## Gallus gallus SERPINF2 – Serpin family F member 2 [F1NAR5]

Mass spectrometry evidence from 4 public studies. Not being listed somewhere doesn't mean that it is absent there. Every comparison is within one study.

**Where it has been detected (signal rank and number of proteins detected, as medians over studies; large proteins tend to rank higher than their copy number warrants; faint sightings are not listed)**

blood plasma  rank 60 of 410 (2 studies, 56 to 63)
liver  rank 2400 of 5300 (1 study)
bursa of Fabricius (Gallus gallus with Reticuloendotheliosis virus)  rank 3500 of 5600 (1 study)